## Rattus norvegicus Osbpl10 – Oxysterol-binding protein [F1LWM8]

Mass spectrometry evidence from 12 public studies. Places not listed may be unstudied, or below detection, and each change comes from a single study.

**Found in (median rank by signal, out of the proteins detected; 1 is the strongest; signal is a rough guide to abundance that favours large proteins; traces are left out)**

  spermatids [no. 1400 of 4200 (1 study)]
  spermatocytes [no. 1600 of 4300 (1 study)]
  neurointermediate lobe of pituitary [no. 2600 of 7400 (2 studies, 2400 to 2800)]
  frontal cortex [no. 2300 of 5800 (2 studies, 1300 to 3300)]
  brain [no. 3100 of 5700 (2 studies, 2300 to 3900)]
  bone marrow mesenchymal stromal cells [no. 4000 of 7300 (1 study)]
  spinal cord [no. 4600 of 7100 (1 study)]
  hippocampus [no. 5600 of 8900 (2 studies, 4800 to 6400)]
  INS-1E cells [no. 6700 of 10000 (1 study)]

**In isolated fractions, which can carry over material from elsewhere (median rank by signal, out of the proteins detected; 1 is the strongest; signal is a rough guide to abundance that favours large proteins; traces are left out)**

  frontal cortex, synaptosomes [no. 1300 of 6700 (1 study)]